## Human plasma metabolites 4 hours after a mixed meal versus fasting, eating-schedule arm DP2

This crossover trial compared nine days of early time-restricted eating (meals from 08:00 to 14:00) with a 12-hour eating window in healthy adults on a controlled diet. On day six of each period, plasma was collected fasting and 4 hours after a mixed meal, and polar metabolites were measured by targeted LC-MS. The comparison is within arm DP2, and the source does not say which schedule that arm represents.

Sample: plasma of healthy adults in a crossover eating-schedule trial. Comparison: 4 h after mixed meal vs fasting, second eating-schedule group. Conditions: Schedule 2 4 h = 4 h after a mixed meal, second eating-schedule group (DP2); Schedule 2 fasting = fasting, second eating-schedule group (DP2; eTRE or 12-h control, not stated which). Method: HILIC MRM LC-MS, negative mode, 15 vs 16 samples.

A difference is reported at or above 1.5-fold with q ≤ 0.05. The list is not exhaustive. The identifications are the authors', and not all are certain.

Of 68 compounds tested, 1 was higher and 4 lower in “Schedule 2 4 h” than in “Schedule 2 fasting”.

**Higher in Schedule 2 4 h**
molecule	fold	consistent_replicates	q
Glycocholic acid	2.9-fold	12/14	0.03

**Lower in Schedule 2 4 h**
compound	fold	consistent_replicates	q
Uridine	2.7-fold	15/15	7e-11
Biotin	2.3-fold	15/15	2e-09
Xanthine	1.7-fold	13/15	0.004
Uracil	1.7-fold	14/15	0.0008

Glycocholate remains raised 4 hours after the meal, as bile acids released for digestion continue to be reabsorbed. Uridine, biotin, xanthine and uracil are lower than in the fasting state, so several pyrimidine and purine metabolites are reduced after feeding.